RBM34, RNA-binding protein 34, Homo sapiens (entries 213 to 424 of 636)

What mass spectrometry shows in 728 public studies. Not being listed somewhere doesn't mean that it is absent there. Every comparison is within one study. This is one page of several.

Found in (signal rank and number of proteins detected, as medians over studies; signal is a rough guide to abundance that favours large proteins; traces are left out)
HMC3 cells	no. 2900 of 8100 (2 studies, 2600 to 3200)
451Lu cells	no. 2000 of 4000 (1 study)
HFFF2 cells (Homo sapiens with Human betaherpesvirus 5)	no. 2700 of 6800 (1 study)
A549 cells	no. 2600 of 6400 (25 studies, middle half 2000 to 3100)
DLD-1 cells	no. 2400 of 5600 (6 studies, 1600 to 3400)
Calu-3 cells (Homo sapiens with Severe acute respiratory syndrome coronavirus 2)	no. 2800 of 7400 (3 studies, 2000 to 4000)
naive pluripotent stem cells	no. 2100 of 4300 (1 study)
ACH-3P cells	no. 1700 of 2600 (1 study)
tumor	no. 2600 of 6200 (1 study)
OVSAHO cells	no. 2300 of 5000 (1 study)
ARPE-19 cells	no. 3000 of 8300 (1 study)
HPNE cells	no. 2300 of 4900 (1 study)
EA.hy926 cells	no. 2900 of 7900 (2 studies, 1500 to 4400)
HFFF2 cells	no. 2700 of 6700 (1 study)
D283 Med cells	no. 3200 of 9600 (1 study)
LM3 cells	no. 2400 of 5300 (1 study)
BLM cells	no. 2900 of 7700 (1 study)
Calu-3 cells	no. 2900 of 7400 (2 studies, 1700 to 4000)
OECM-1 cells	no. 2700 of 6700 (1 study)
BJ-5ta cells	no. 2700 of 6400 (1 study)
KM12SM cells	no. 2700 of 6700 (1 study)
A549 cells (Homo sapiens with Severe acute respiratory syndrome coronavirus 2)	no. 2600 of 6000 (2 studies, 1900 to 3200)
breast tumor	no. 2300 of 4600 (3 studies, 2100 to 4400)
iPSC-derived neural cells	no. 3000 of 8300 (1 study)
SKOV3-IP1 cells	no. 2700 of 6300 (1 study)
HFFF-TERT fibroblasts (Homo sapiens with Human betaherpesvirus 5)	no. 2800 of 7000 (2 studies, 2700 to 2900)
KM12C cells	no. 2800 of 6800 (1 study)
SK-BR-3 cells	no. 2600 of 5700 (2 studies, 1500 to 3600)
UM-UC-3 cells	no. 2400 of 5200 (1 study)
intrahepatic cholangiocarcinoma cell lines	no. 1800 of 2700 (1 study)
mobilized peripheral blood CD34+ cells	no. 3100 of 8300 (1 study)
HEK293 Flp-In cells	no. 3200 of 8400 (1 study)
A375 cells	no. 2700 of 6100 (11 studies, middle half 2400 to 3100)
HEL92.1.7 cells	no. 2700 of 5800 (1 study)
bone marrow plasma cells	no. 2700 of 5900 (1 study)
EOL-1 cells	no. 2700 of 5900 (1 study)
Caco-2 cells	no. 2700 of 6000 (4 studies, 1700 to 3200)
T cells	no. 2300 of 4400 (5 studies, 1800 to 3300)
MelJuSo cells	no. 2500 of 5000 (2 studies, 2000 to 3000)
neural stem cells	no. 3200 of 8400 (2 studies, 2300 to 4200)
HUVEC	no. 2900 of 6500 (5 studies, 2700 to 3900)
iPSC-derived cardiomyocyte differentiation culture	no. 2300 of 4400 (1 study)
HEK293A cells	no. 2300 of 4400 (1 study)
NT2-D1 cells	no. 2500 of 4800 (1 study)
osteosarcoma cells	no. 3000 of 7100 (1 study)
leukemic stem/progenitor cells	no. 3200 of 7800 (1 study)
DU145 cells	no. 2800 of 6200 (2 studies, 2700 to 3000)
liver sinusoidal endothelial cells	no. 3000 of 6800 (1 study)
Ramos cells	no. 2700 of 5500 (4 studies, 1300 to 3300)
SW480 and SW620 cells	no. 2200 of 3700 (1 study)
NB4 cells	no. 2800 of 6000 (1 study)
hTERT RPE-1 cells	no. 3200 of 7800 (2 studies, 2100 to 4400)
trophectoderm stem cells	no. 2000 of 3000 (1 study)
peripheral blood mononuclear cells	no. 2900 of 6300 (3 studies, 2100 to 4200)
induced neurons	no. 3200 of 7600 (3 studies, 2800 to 3700)
iPSC-derived neuronal cells	no. 3200 of 7600 (1 study)
NCI-H1975 cells	no. 3300 of 7900 (1 study)
Mono-Mac-6 cells	no. 2800 of 6000 (1 study)
SK-MEL-147 cells	no. 3300 of 8000 (1 study)
ML-2 cells	no. 2800 of 5800 (1 study)
Hs 578T cells	no. 2800 of 5600 (2 studies, 2700 to 2900)
brainstem organoids	no. 2000 of 3000 (1 study)
VL-17A cells	no. 2900 of 6100 (1 study)
colon cancer cells	no. 2900 of 6100 (1 study)
MM.1S cells	no. 2900 of 5900 (7 studies, 1100 to 4600)
A549 cells (Homo sapiens with Influenza A virus)	no. 3200 of 7100 (4 studies, 1600 to 3600)
HL-60 cells	no. 2800 of 5700 (3 studies, 1400 to 2900)
acute myeloid leukemia cells	no. 2500 of 4300 (1 study)
bone marrow mesenchymal stem cells	no. 3200 of 7100 (1 study)
HEK293T cells (Homo sapiens with Severe acute respiratory syndrome coronavirus 2)	no. 2700 of 5200 (1 study)
skin fibroblasts	no. 2600 of 4900 (4 studies, 2000 to 3800)
lymphoma cell lines	no. 3600 of 9100 (1 study)
U1 cells (Homo sapiens with Human immunodeficiency virus 1)	no. 3100 of 6400 (1 study)
ChiPS4 cells	no. 2400 of 3900 (1 study)
peripheral blood leukemia cells	no. 2900 of 5600 (3 studies, 2700 to 3900)
HPAC cells	no. 3000 of 6100 (1 study)
KM12 cells	no. 2800 of 5500 (2 studies, 2500 to 3100)
iPSC-derived myoblasts	no. 2900 of 5700 (1 study)
MEG-01 cells	no. 3300 of 7300 (2 studies, 2900 to 3600)
SK-OV-3 cells	no. 2400 of 3900 (3 studies, 660 to 2900)
A673 cells	no. 3000 of 5900 (2 studies, 2400 to 3600)
giant cell tumor of bone cells	no. 3300 of 7000 (1 study)
A1847 cells	no. 2600 of 4400 (1 study)
spleen	no. 2200 of 3200 (1 study)
medulloblastoma	no. 3500 of 8200 (1 study)
HPAF-II cells	no. 2800 of 4900 (1 study)
iPSC-derived cardiomyocytes	no. 3100 of 6100 (4 studies, 2100 to 4300)
medulloblastoma tumor	no. 3600 of 8300 (1 study)
peripheral blood AML blasts	no. 2900 of 5500 (1 study)
LS174T cells	no. 3100 of 6000 (1 study)
HFF-1 cells	no. 3400 of 7200 (2 studies, 3200 to 3600)
SeAx cells	no. 2300 of 3500 (1 study)
QBI-293 cells	no. 3300 of 7000 (1 study)
brain microvascular endothelial cells	no. 2900 of 5100 (4 studies, 2000 to 3200)
DAOY cells	no. 3400 of 7000 (1 study)
A549-hACE2 cells (Homo sapiens with Severe acute respiratory syndrome coronavirus 2)	no. 3300 of 6700 (1 study)
HUVEC-CS cells	no. 3100 of 5900 (1 study)
granulosa cells	no. 2900 of 5200 (2 studies, 2100 to 3700)
cerebral organoids	no. 3400 of 7200 (4 studies, 2900 to 4500)
glioblastoma cells	no. 3800 of 8700 (2 studies, 1600 to 6000)
pancreatic neuroendocrine neoplasm	no. 3400 of 7000 (1 study)
melanoma	no. 3500 of 7300 (1 study)
iPSC-derived astrocytes	no. 3400 of 6800 (4 studies, 1800 to 3900)
cholangiocytes	no. 3500 of 7500 (1 study)
NBL-S cells	no. 2600 of 3900 (1 study)
urothelial cells	no. 3600 of 7500 (1 study)
H1299 cells	no. 3600 of 7500 (2 studies, 2600 to 4600)
placenta barrier model	no. 3500 of 7000 (1 study)
urothelial cells (Homo sapiens with BK polyomavirus)	no. 3600 of 7500 (1 study)
A549-hACE2 cells	no. 3400 of 6700 (1 study)
hepatic stellate cells	no. 3400 of 6400 (1 study)
brain endothelial cells	no. 3900 of 8500 (1 study)
proximal tubular epithelial cells	no. 3300 of 6400 (1 study)
U-87 MG cells	no. 3700 of 7900 (2 studies, 3200 to 4300)
SET-2 cells	no. 3200 of 5900 (1 study)
aortic endothelial cells	no. 3900 of 8600 (1 study)
KURAMOCHI cells	no. 3000 of 5100 (1 study)
colon organoids	no. 3700 of 7500 (1 study)
coronary artery smooth muscle cells	no. 2700 of 4000 (1 study)
iPSC-derived endothelial cells	no. 3500 of 6700 (1 study)
MRC-5 cells (Homo sapiens with Simian adenovirus Y25 with Severe acute respiratory syndrome coronavirus 2)	no. 3300 of 5900 (1 study)
keratinocytes	no. 2600 of 3800 (1 study)
osteoblasts	no. 3600 of 7100 (1 study)
kidney endothelial cells	no. 3900 of 8500 (1 study)
AGS cells	no. 3100 of 5300 (3 studies, 3100 to 3500)
C-28/I2 cells	no. 2600 of 3800 (1 study)
SK-N-BE(2)-C cells	no. 2900 of 4700 (1 study)
skin tumor	no. 3500 of 6500 (1 study)
PL-21 cells	no. 3300 of 5700 (1 study)
H4 cells	no. 3100 of 5100 (1 study)
THP-1 cells (Homo sapiens with Semliki Forest virus)	no. 3000 of 4900 (1 study)
intracellular in epithelial cells (Pseudomonas aeruginosa with Homo sapiens)	no. 2800 of 4200 (1 study)
PC-3 cells	no. 3700 of 7200 (6 studies, 3000 to 4600)
MNT-1 cells	no. 3300 of 5800 (2 studies, 2300 to 4400)
AsPC-1 cells	no. 3200 of 5300 (2 studies, 2400 to 4000)
lung endothelial cells	no. 4100 of 8500 (1 study)
HBEC3-KT cells	no. 3000 of 4600 (1 study)
HK-2 cells (Homo sapiens with Severe acute respiratory syndrome coronavirus 2)	no. 2900 of 4300 (1 study)
low-grade serous ovarian carcinoma cell lines	no. 3300 of 5500 (1 study)
CD4+CCR6+ T cells	no. 3100 of 5000 (1 study)
naive T cells	no. 3300 of 5400 (1 study)
HFFF-TERT fibroblasts (Homo sapiens with human cytomegalovirus)	no. 3800 of 7300 (1 study)
endothelial colony forming cells	no. 4100 of 8300 (1 study)
LPS141 cells	no. 3700 of 6600 (1 study)
skin	no. 3200 of 5000 (2 studies, 3000 to 3400)
A549 cells (Homo sapiens with Influenza B virus)	no. 3300 of 5300 (1 study)
iPSC-derived midbrain progenitor cells	no. 3700 of 6700 (1 study)
GAMG cells	no. 3800 of 7000 (2 studies, 3100 to 4500)
pancreatic tumor	no. 4200 of 8200 (2 studies, 4000 to 4300)
SCaBER cells	no. 3400 of 5400 (1 study)
ovarian tumor	no. 4200 of 8100 (2 studies, 3500 to 4900)
dermal fibroblasts	no. 3800 of 6400 (3 studies, 3500 to 4000)
NCI-H2030 cells	no. 3700 of 6200 (1 study)
HCT-15 cells	no. 3400 of 5400 (1 study)
lung adenocarcinoma cells	no. 4000 of 7100 (2 studies, 2100 to 5800)
choroid plexus organoids	no. 3700 of 6300 (1 study)
H9 embryonic stem cells	no. 3200 of 4600 (1 study)
MRC-5 cells	no. 3600 of 5900 (1 study)
pancreatic islets	no. 3200 of 4700 (1 study)
EBC-1 cells	no. 4000 of 7100 (1 study)
blood outgrowth endothelial cells	no. 4300 of 8300 (1 study)
lung tumor	no. 3900 of 6800 (2 studies, 3500 to 4300)
A-498 cells	no. 4100 of 7400 (1 study)
umbilical vein endothelial cells	no. 3700 of 5900 (3 studies, 3500 to 3800)
A549-ACE2 cells (Homo sapiens with Severe acute respiratory syndrome-related coronavirus)	no. 3600 of 5700 (1 study)
cardiac endothelial cells	no. 4400 of 8400 (1 study)
Capan-2 cells	no. 3400 of 4900 (1 study)
liver endothelial cells	no. 4500 of 8400 (1 study)
microglia	no. 4100 of 7200 (1 study)
renal proximal tubular epithelial cells (Homo sapiens with BK polyomavirus)	no. 4200 of 7500 (1 study)
PNT1A cells	no. 3600 of 5300 (1 study)
renal proximal tubular epithelial cells	no. 4300 of 7500 (1 study)
iPSC-derived dopaminergic neurons	no. 4600 of 8800 (1 study)
organotypic epidermis	no. 4100 of 6700 (1 study)
induced hepatocytes	no. 3800 of 5900 (1 study)
cancer-associated fibroblasts	no. 4100 of 6700 (2 studies, 4000 to 4200)
prostate cancer organoids	no. 4200 of 7100 (1 study)
colorectal tumor	no. 4500 of 8000 (2 studies, 2600 to 6400)
fibroblasts (Homo sapiens with Murine respirovirus)	no. 4300 of 7300 (1 study)
Merkel cell carcinoma xenograft tumor (Homo sapiens with Mus musculus)	no. 5300 of 11000 (1 study)
bone marrow mesenchymal stromal cells	no. 3900 of 5800 (1 study)
patient-derived tumoroids	no. 4200 of 6600 (1 study)
memory T cells	no. 3800 of 5500 (1 study)
pericytes	no. 4200 of 6500 (1 study)
lung	no. 5200 of 9800 (2 studies, 3700 to 6800)
head and neck squamous cell carcinoma tumor	no. 5100 of 9200 (1 study)
iPSC-derived microglia	no. 4200 of 6500 (1 study)
mesangial cells	no. 4400 of 6800 (1 study)
synovial fibroblasts	no. 4100 of 6000 (1 study)
iPSC-derived neurons	no. 4400 of 6900 (5 studies, 2000 to 5000)
pericytes (Homo sapiens with Severe acute respiratory syndrome coronavirus 2)	no. 4300 of 6500 (1 study)
IMR-90 cells	no. 4700 of 7500 (1 study)
skin organoid epidermis	no. 4600 of 7100 (1 study)
pericytes (Homo sapiens with Human immunodeficiency virus 1 with Severe acute respiratory syndrome coronavirus 2)	no. 4400 of 6500 (1 study)
colon goblet cells	no. 4500 of 6800 (1 study)
synovial membrane	no. 4600 of 7000 (1 study)
exocrine pancreas	no. 4700 of 6700 (1 study)
jejunal enteroids	no. 4700 of 6700 (1 study)
Ewing sarcoma cells	no. 4900 of 7300 (1 study)
GSC456 glioblastoma stem cells	no. 4900 of 7000 (1 study)
valve interstitial cells	no. 5100 of 7600 (1 study)
SaOS-2 cells	no. 4900 of 7000 (1 study)

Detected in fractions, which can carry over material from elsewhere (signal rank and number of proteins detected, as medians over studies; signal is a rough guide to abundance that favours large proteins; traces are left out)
HEK293T cells, microsomes	no. 270 of 6400 (1 study)
HEK293 cells, polysome fractions 11-20	no. 190 of 2300 (1 study)
HCT116 cells, nucleoli	no. 150 of 970 (1 study)
Huh7 cells, nucleus	no. 340 of 4200 (1 study)
Huh7 cells, polysomes (Homo sapiens with Poliovirus)	no. 190 of 990 (1 study)
HEK293 cells, Sarkosyl-soluble fraction	no. 360 of 3300 (1 study)
Huh7 cells, polysomes (Homo sapiens with Zika virus)	no. 220 of 960 (1 study)
Huh7 cells, polysomes	no. 220 of 990 (1 study)
H1299 cells, nuclear inclusions	no. 420 of 3300 (1 study)
Huh7 cells, polysomes (Homo sapiens with Dengue virus)	no. 230 of 880 (1 study)